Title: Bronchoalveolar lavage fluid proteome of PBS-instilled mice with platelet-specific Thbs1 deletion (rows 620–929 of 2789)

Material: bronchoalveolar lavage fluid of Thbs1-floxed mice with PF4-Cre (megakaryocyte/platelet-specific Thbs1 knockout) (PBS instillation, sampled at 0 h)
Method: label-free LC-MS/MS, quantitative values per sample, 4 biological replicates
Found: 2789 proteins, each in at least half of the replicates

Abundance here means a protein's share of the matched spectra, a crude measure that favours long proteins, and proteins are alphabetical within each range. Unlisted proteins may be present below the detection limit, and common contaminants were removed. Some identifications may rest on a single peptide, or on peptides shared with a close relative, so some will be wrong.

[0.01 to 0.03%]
gene	name
Acaca	Acetyl-CoA carboxylase 1
Acot1	Acyl-coenzyme A thioesterase 1
Acot2	Acyl-coenzyme A thioesterase 2, mitochondrial
Acsl5	Long-chain-fatty-acid--CoA ligase 5
Acss2	Acetyl-coenzyme A synthetase, cytoplasmic
Adk	Adenosine kinase
Adsl	Adenylosuccinate lyase
Agt	Angiotensinogen
Ak3	GTP:AMP phosphotransferase AK3, mitochondrial
Akr7a2	Aflatoxin B1 aldehyde reductase member 2
Aldh3a2	Aldehyde dehydrogenase family 3 member A2
Aldh4a1	Delta-1-pyrroline-5-carboxylate dehydrogenase, mitochondrial
Aldoc	Fructose-bisphosphate aldolase C
Alox15	Polyunsaturated fatty acid lipoxygenase ALOX15
Amy1	Alpha-amylase 1
Anp32b	Acidic leucine-rich nuclear phosphoprotein 32 family member B
Anxa8	Annexin A8
Ap1g1	AP-1 complex subunit gamma-1
Ap2a1	AP-2 complex subunit alpha-1
Apmap	Adipocyte plasma membrane-associated protein
Appl1	DCC-interacting protein 13-alpha
Arcn1	Coatomer subunit delta
Arf4	ADP-ribosylation factor 4
Arf5	ADP-ribosylation factor 5
Arpc4	Actin-related protein 2/3 complex subunit 4
Arpc5	Actin-related protein 2/3 complex subunit 5
Asah1	Acid ceramidase
Atg7	Ubiquitin-like modifier-activating enzyme ATG7
Atp6v1h	V-type proton ATPase subunit H
Bcap31	B-cell receptor-associated protein 31
Blmh	Bleomycin hydrolase
Bpifa1	BPI fold-containing family A member 1
Bzw1	eIF5-mimic protein 2
C8g	Complement component C8 gamma chain
Ca8	Carbonic anhydrase-related protein
Cab39l	Calcium-binding protein 39-like
Calu	Calumenin
Camk2d	Calcium/calmodulin-dependent protein kinase type II subunit delta
Capg	Macrophage-capping protein
Capza1	F-actin-capping protein subunit alpha-1
Capzb	F-actin-capping protein subunit beta
Casp6	Caspase-6
Cavin2	Caveolae-associated protein 2
Cd14	Monocyte differentiation antigen CD14
Cd36	Platelet glycoprotein 4
Cdv3	Protein CDV3
Ces1f	Carboxylesterase 1F
Cfp	Properdin
Chordc1	Cysteine and histidine-rich domain-containing protein 1
Clic4	Chloride intracellular channel protein 4
Cnn2	Calponin-2
Copg1	Coatomer subunit gamma-1
Cops2	COP9 signalosome complex subunit 2
Cops5	COP9 signalosome complex subunit 5
Coro1b	Coronin-1B
Cryl1	Lambda-crystallin homolog
Cs	Citrate synthase, mitochondrial
Cst3	Cystatin-C
Cstb	Cystatin-B
Ctnna1	Catenin alpha-1
Ctsh	Pro-cathepsin H
Cul1	Cullin-1
Cxcl15	C-X-C motif chemokine 15
Cycs	Cytochrome c, somatic
Cyfip1	Cytoplasmic FMR1-interacting protein 1
Cyp4a12b	Cytochrome P450 4A12B
Dcps	m7GpppX diphosphatase
Dctn2	Dynactin subunit 2
Ddx17	Probable ATP-dependent RNA helicase DDX17
Ddx19a	ATP-dependent RNA helicase DDX19A
Ddx39b	Spliceosome RNA helicase Ddx39b
Decr1	2,4-dienoyl-CoA reductase [(3E)-enoyl-CoA-producing], mitochondrial
Dlat	Dihydrolipoyllysine-residue acetyltransferase component of pyruvate dehydrogenase complex, mitochondrial
Dld	Dihydrolipoyl dehydrogenase, mitochondrial
Ear1	Eosinophil cationic protein 1
Ear2	Eosinophil cationic protein 2
Echs1	Enoyl-CoA hydratase, mitochondrial
Eea1	Early endosome antigen 1
Ehd1	EH domain-containing protein 1
Eif2s1	Eukaryotic translation initiation factor 2 subunit 1
Eif3c	Eukaryotic translation initiation factor 3 subunit C
Eif4b	Eukaryotic translation initiation factor 4B
Eif4g1	Eukaryotic translation initiation factor 4 gamma 1
Eppk1	Epiplakin
Erap1	Endoplasmic reticulum aminopeptidase 1
Erp44	Endoplasmic reticulum resident protein 44
Etfa	Electron transfer flavoprotein subunit alpha, mitochondrial
Fabp3	Fatty acid-binding protein, heart
Fah	Fumarylacetoacetase
Fam3c	Protein FAM3C
Fbln1	Fibulin-1
Fermt2	Fermitin family homolog 2
Fh	Fumarate hydratase, mitochondrial
Fkbp1a	Peptidyl-prolyl cis-trans isomerase FKBP1A
Flii	Protein flightless-1 homolog
Galk1	Galactokinase
Gm2a	Ganglioside GM2 activator
Gmds	GDP-mannose 4,6 dehydratase
Gmfb	Glia maturation factor beta
Gmppb	Mannose-1-phosphate guanylyltransferase catalytic subunit beta
Gnai2	Guanine nucleotide-binding protein G(i) subunit alpha-2
Gnb2	Guanine nucleotide-binding protein G(I)/G(S)/G(T) subunit beta-2
Gps1	COP9 signalosome complex subunit 1
Grhpr	Glyoxylate reductase/hydroxypyruvate reductase
Gspt1	Eukaryotic peptide chain release factor GTP-binding subunit ERF3A
Gstt1	Glutathione S-transferase theta-1
Gstt3	Glutathione S-transferase theta-3
Gusb	Beta-glucuronidase
H1-1	Histone H1.1
H2-D1	H-2 class I histocompatibility antigen, D-B alpha chain
Hadh	Hydroxyacyl-coenzyme A dehydrogenase, mitochondrial
Hagh	Hydroxyacylglutathione hydrolase, mitochondrial
Hck	Tyrosine-protein kinase HCK
Hdlbp	Vigilin
Hgfac	Hepatocyte growth factor activator serine protease
Hmgb2	High mobility group protein B2
Hnmt	Histamine N-methyltransferase
Hnrnpab	Heterogeneous nuclear ribonucleoprotein A/B
Hnrnpf	Heterogeneous nuclear ribonucleoprotein F
Hnrnph1	Heterogeneous nuclear ribonucleoprotein H
Hnrnph2	Heterogeneous nuclear ribonucleoprotein H2
Hnrnpm	Heterogeneous nuclear ribonucleoprotein M
Hnrnpu	Heterogeneous nuclear ribonucleoprotein U
Hprt1	Hypoxanthine-guanine phosphoribosyltransferase
Hsd17b4	Peroxisomal multifunctional enzyme type 2
Hyou1	Hypoxia up-regulated protein 1
Iars1	Isoleucine--tRNA ligase, cytoplasmic
Idh3a	Isocitrate dehydrogenase [NAD] subunit alpha, mitochondrial
Ifi30	Gamma-interferon-inducible lysosomal thiol reductase
Igfbp6	Insulin-like growth factor-binding protein 6
Igkv12-41	Immunoglobulin kappa chain variable 12-41
Igkv5-48	Immunoglobulin kappa variable 5-48
Igkv6-17	Immunoglobulin kappa chain variable 6-17
Ilk	Scaffold protein ILK
Immt	MICOS complex subunit Mic60
Ipo5	Importin-5
Iqgap2	Ras GTPase-activating-like protein IQGAP2
Isyna1	Inositol-3-phosphate synthase 1
Itgb2	Integrin beta-2
Kars1	Lysine--tRNA ligase
Khsrp	Far upstream element-binding protein 2
Krt20	Keratin, type I cytoskeletal 20
Lamp2	Lysosome-associated membrane glycoprotein 2
Lcn2	Neutrophil gelatinase-associated lipocalin
Lgals1	Galectin-1
Lman1	Protein ERGIC-53
Lpp	Lipoma-preferred partner homolog
Lrrc59	Leucine-rich repeat-containing protein 59
Lrrfip1	Leucine-rich repeat flightless-interacting protein 1
Man2c1	Alpha-mannosidase 2C1
Map2k2	Dual specificity mitogen-activated protein kinase kinase 2
Map4	Microtubule-associated protein 4
Mapk1	Mitogen-activated protein kinase 1
Met	Hepatocyte growth factor receptor
Mfge8	Lactadherin
Mpi	Mannose-6-phosphate isomerase
Mrc2	C-type mannose receptor 2
Mri1	Methylthioribose-1-phosphate isomerase
Msra	Mitochondrial peptide methionine sulfoxide reductase
Mtap	S-methyl-5'-thioadenosine phosphorylase
Muc1	Mucin-1
Mylk	Myosin light chain kinase, smooth muscle
Myo1c	Unconventional myosin-Ic
Naca	Nascent polypeptide-associated complex subunit alpha, muscle-specific form
Nampt	Nicotinamide phosphoribosyltransferase
Nans	N-acetylneuraminate-9-phosphate synthase
Nars1	Asparagine--tRNA ligase, cytoplasmic
Nhlrc2	NHL repeat-containing protein 2
Nit1	Deaminated glutathione amidase
Nolc1	Nucleolar and coiled-body phosphoprotein 1
Nploc4	Nuclear protein localization protein 4 homolog
Npm1	Nucleophosmin
Nqo2	Ribosyldihydronicotinamide dehydrogenase [quinone]
Nsf	Vesicle-fusing ATPase
Numa1	Nuclear mitotic apparatus protein 1
Ostf1	Osteoclast-stimulating factor 1
P01638	Ig kappa chain V-V region L6
P01843	Ig lambda-1 chain C region
P06330	Ig heavy chain V region AC38 205.12
Pafah1b1	Platelet-activating factor acetylhydrolase IB subunit beta
Pak2	Serine/threonine-protein kinase PAK 2
Pakap	PALM2-AKAP2 fusion protein
Pccb	Propionyl-CoA carboxylase beta chain, mitochondrial
Pdcd6	Programmed cell death protein 6
Pdlim5	PDZ and LIM domain protein 5
Pepd	Xaa-Pro dipeptidase
Pfkfb2	6-phosphofructo-2-kinase/fructose-2,6-bisphosphatase 2
Pfkm	ATP-dependent 6-phosphofructokinase, muscle type
Pgm2	Phosphopentomutase
Pgp	Glycerol-3-phosphate phosphatase
Phgdh	D-3-phosphoglycerate dehydrogenase
Pitpna	Phosphatidylinositol transfer protein alpha isoform
Pitpnb	Phosphatidylinositol transfer protein beta isoform
Plaa	Phospholipase A-2-activating protein
Plin3	Perilipin-3
Pltp	Phospholipid transfer protein
Plxdc2	Plexin domain-containing protein 2
Ppa1	Inorganic pyrophosphatase
Ppid	Peptidyl-prolyl cis-trans isomerase D
Ppm1a	Protein phosphatase 1A
Ppm1b	Protein phosphatase 1B
Ppp1r7	Protein phosphatase 1 regulatory subunit 7
Ppp5c	Serine/threonine-protein phosphatase 5
Prdx3	Thioredoxin-dependent peroxide reductase, mitochondrial
Prkar2b	cAMP-dependent protein kinase type II-beta regulatory subunit
Pros1	Vitamin K-dependent protein S
Psma2	Proteasome subunit alpha type-2
Psma5	Proteasome subunit alpha type-5
Psma7	Proteasome subunit alpha type-7
Psmb3	Proteasome subunit beta type-3
Psmb4	Proteasome subunit beta type-4
Psmb5	Proteasome subunit beta type-5
Psmb7	Proteasome subunit beta type-7
Psmb8	Proteasome subunit beta type-8
Psmc3	26S proteasome regulatory subunit 6A
Psmc6	26S proteasome regulatory subunit 10B
Psmd5	26S proteasome non-ATPase regulatory subunit 5
Psmd6	26S proteasome non-ATPase regulatory subunit 6
Psme2	Proteasome activator complex subunit 2
Ptgr2	Prostaglandin reductase 2
Ptma	Prothymosin alpha
Ptpn6	Tyrosine-protein phosphatase non-receptor type 6
Ptprm	Receptor-type tyrosine-protein phosphatase mu
Pvalb	Parvalbumin alpha
Qars1	Glutamine--tRNA ligase
Qdpr	Dihydropteridine reductase
Rab10	Ras-related protein Rab-10
Rab2a	Ras-related protein Rab-2A
Rab35	Ras-related protein Rab-35
Rab5a	Ras-related protein Rab-5A
Rab5b	Ras-related protein Rab-5B
Rab8b	Ras-related protein Rab-8B
Ranbp1	Ran-specific GTPase-activating protein
Rap1a	Ras-related protein Rap-1A
Rars1	Arginine--tRNA ligase, cytoplasmic
Rbp4	Retinol-binding protein 4
Renbp	N-acylglucosamine 2-epimerase
Rhog	Rho-related GTP-binding protein RhoG
Rigi	Antiviral innate immune response receptor RIG-I
Rock1	Rho-associated protein kinase 1
Rock2	Rho-associated protein kinase 2
Rpia	Ribose-5-phosphate isomerase
Rpl10	Large ribosomal subunit protein uL16
Rpl12	Large ribosomal subunit protein uL11
Rpl13	Large ribosomal subunit protein eL13
Rpl17	Large ribosomal subunit protein uL22
Rpl23	Large ribosomal subunit protein uL14
Rpl23a	Large ribosomal subunit protein uL23
Rpl27	Large ribosomal subunit protein eL27
Rpl3	Large ribosomal subunit protein uL3
Rpl30	Large ribosomal subunit protein eL30
Rpl5	Large ribosomal subunit protein uL18
Rps11	Small ribosomal subunit protein uS17
Rps15a	Small ribosomal subunit protein uS8
Rps18	Small ribosomal subunit protein uS13
Rps25	Small ribosomal subunit protein eS25
Rps6	Small ribosomal subunit protein eS6
Rps6ka1	Ribosomal protein S6 kinase alpha-1
Rps8	Small ribosomal subunit protein eS8
Rps9	Small ribosomal subunit protein uS4
Rpsa	Small ribosomal subunit protein uS2
Ruvbl1	RuvB-like 1
Sbds	Ribosome maturation protein SBDS
Sdha	Succinate dehydrogenase [ubiquinone] flavoprotein subunit, mitochondrial
Sec23a	Protein transport protein Sec23A
Serping1	Plasma protease C1 inhibitor
Shmt1	Serine hydroxymethyltransferase, cytosolic
Shtn1	Shootin-1
Slc25a11	Mitochondrial 2-oxoglutarate/malate carrier protein
Slc25a4	ADP/ATP translocase 1
Slc34a2	Sodium-dependent phosphate transport protein 2B
Slc44a2	Choline transporter-like protein 2
Sms	Spermine synthase
Snx2	Sorting nexin-2
Snx6	Sorting nexin-6
sp.CATA.HUMAN.	
sp.CATD.HUMAN.	
sp.HBB.HUMAN.	
sp.LYSC.HUMAN.	
Spon1	Spondin-1
Src	Proto-oncogene tyrosine-protein kinase Src
Srsf3	Serine/arginine-rich splicing factor 3
St13	Hsc70-interacting protein
Stat1	Signal transducer and activator of transcription 1
Stxbp2	Syntaxin-binding protein 2
Suclg2	Succinate--CoA ligase [GDP-forming] subunit beta, mitochondrial
Sugt1	Protein SGT1 homolog
Tbcb	Tubulin-folding cofactor B
Tcn2	Transcobalamin-2
Tes	Testin
Thop1	Thimet oligopeptidase
Tmsb4x	Thymosin beta-4
Tnpo1	Transportin-1
Top2a	DNA topoisomerase 2-alpha
Ttc38	Tetratricopeptide repeat protein 38
Ttll12	Tubulin--tyrosine ligase-like protein 12
Tufm	Elongation factor Tu, mitochondrial
Twf1	Twinfilin-1
Txndc5	Thioredoxin domain-containing protein 5
Txnl1	Thioredoxin-like protein 1
Uba6	Ubiquitin-like modifier-activating enzyme 6
Ube2n	Ubiquitin-conjugating enzyme E2 N
Uggt1	UDP-glucose:glycoprotein glucosyltransferase 1
Upf1	Regulator of nonsense transcripts 1
Uqcrc1	Cytochrome b-c1 complex subunit 1, mitochondrial
Uqcrc2	Cytochrome b-c1 complex subunit 2, mitochondrial
Vapa	Vesicle-associated membrane protein-associated protein A
Wfdc2	WAP four-disulfide core domain protein 2
Yes1	Tyrosine-protein kinase Yes
Ykt6	Synaptobrevin homolog YKT6